Homo sapiens Ecto-ADP-ribosyltransferase 3 (ART3)

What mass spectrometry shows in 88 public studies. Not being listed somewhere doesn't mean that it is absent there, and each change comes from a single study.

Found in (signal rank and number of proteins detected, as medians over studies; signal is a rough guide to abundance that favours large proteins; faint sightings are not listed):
blood plasma	no. 300 of 740 (2 studies, 160 to 440)
cerebrospinal fluid	no. 340 of 890 (20 studies, middle half 300 to 390)
testis	no. 830 of 3900 (2 studies, 770 to 890)
urine	no. 530 of 1300 (6 studies, 110 to 670)
sperm	no. 1100 of 4000 (7 studies, 540 to 2000)
blood serum	no. 640 of 1300 (1 study)
right ventricle myocardium	no. 960 of 2600 (1 study)
soleus muscle	no. 1300 of 4700 (2 studies, 1200 to 1400)
skeletal muscle	no. 1000 of 2700 (11 studies, middle half 580 to 1500)
muscle-tendon tissue	no. 1100 of 3000 (1 study)
heart	no. 1100 of 3100 (2 studies, 1000 to 1200)
right atrial appendage	no. 1300 of 3900 (1 study)
skeletal muscle fibers	no. 990 of 2100 (4 studies, 600 to 1600)
type 2 skeletal muscle fibers	no. 980 of 1900 (1 study)
type 1 skeletal muscle fibers	no. 990 of 1900 (1 study)
amniotic fluid	no. 1100 of 1800 (1 study)
left ventricle myocardium	no. 1500 of 2700 (2 studies, 1400 to 1600)
surgical drain fluid	no. 1200 of 1700 (1 study)
heart left ventricle	no. 2200 of 5500 (3 studies, 1800 to 2900)
left ventricle	no. 2100 of 4700 (4 studies, 1800 to 3400)
right atrium	no. 2500 of 5200 (2 studies, 2300 to 2700)
white matter	no. 3000 of 6900 (1 study)
myocardium	no. 2000 of 2800 (1 study)
interventricular septum	no. 3000 of 5400 (1 study)
prefrontal cortex	no. 4000 of 8500 (1 study)
temporal cortex	no. 2800 of 4300 (1 study)
left atrium	no. 3300 of 5300 (1 study)
cerebral cortex	no. 4000 of 6200 (2 studies, 3800 to 4200)

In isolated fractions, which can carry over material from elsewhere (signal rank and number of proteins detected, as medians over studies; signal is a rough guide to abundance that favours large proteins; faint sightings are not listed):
blood serum, depleted of abundant proteins	no. 200 of 1100 (1 study)
cerebrospinal fluid, bead-enriched fraction	no. 290 of 1500 (1 study)
blood plasma, depleted of abundant proteins	no. 410 of 1900 (4 studies, 240 to 650)

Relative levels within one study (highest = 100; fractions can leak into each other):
HCC1569 cells 100, HCC70 cells 20, BT-549 cells 14, HCC1954 cells 14, down to LCC2 cells 7
HCC1143 cells 100, SUM149PT cells 11, HCC38 cells 11, BT-20 cells 7, down to T47D cells 5
HCC2157 cells 100, HCC1599 cells 80, HCC1937 cells 15, MDA-MB-468 cells 14, down to SUM185PE cells 12

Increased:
human HEK293 cells; COX6B1 knockout vs wild type: 1.9x (n=3)
human HEK293 cells; ATP5F1B knockout vs wild type: 1.8x (n=3)
urine of adult people; CKD stage 5 vs healthy controls: 9.7x (n=6)
urine of adult people; CKD stage 5 vs CKD stage 1: 3x (n=9)
urine of people in living kidney transplantation; recipients 4 weeks after transplantation vs donors before transplantation: 2x (n=23)
urine of people in living kidney transplantation; recipients 1 year after transplantation vs donors before transplantation: 2.9x (n=4)

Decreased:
high-abundance-protein-depleted serum from adult humans; COVID-19 patients vs healthy controls: 1.5x (n=7)
cerebrospinal fluid from human patients; subarachnoid hemorrhage vs control: 1.8x (n=4)
conditioned medium of human DiFi colorectal cancer cells; 3D bioreactor vs 2D plate culture, supermeres: quantified only in Supermere 2D (n=3)
left ventricular myocardial tissue of human adults; aortic valve stenosis vs mitral valve regurgitation: 3.3x (n=17)
right ventricular myocardium of human hearts; HFrEF with right ventricular dysfunction vs non-failing donor hearts: 8.1x (n=10)
pooled type II muscle fibers from skeletal muscle of men; 8 weeks of resistance training vs before training, type II fibers: 1.7x (n=12)
pooled type II muscle fibers from skeletal muscle of women; 8 weeks of resistance training vs before training, type II fibers: 2x (n=12)
laser-microdissected grey matter of temporal cortex from human post-mortem brain; semantic dementia vs non-demented controls: 1.7x (n=22)
formalin-fixed paraffin-embedded testis biopsies from men with azoospermia; hypospermatogenesis vs obstructive azoospermia with normal spermatogenesis: 1.8x (n=9)
formalin-fixed paraffin-embedded testis biopsies from men with azoospermia; Sertoli cell only syndrome vs obstructive azoospermia with normal spermatogenesis: 3x (n=9)

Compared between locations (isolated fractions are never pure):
conditioned medium of human DiFi colorectal cancer cells; supermeres vs extracellular vesicle pellet, 2D culture: quantified only in Supermere 2D (n=3)
Homo sapiens skeletal muscle; type II vs type I fibers, before training: 1.7x higher (n=12)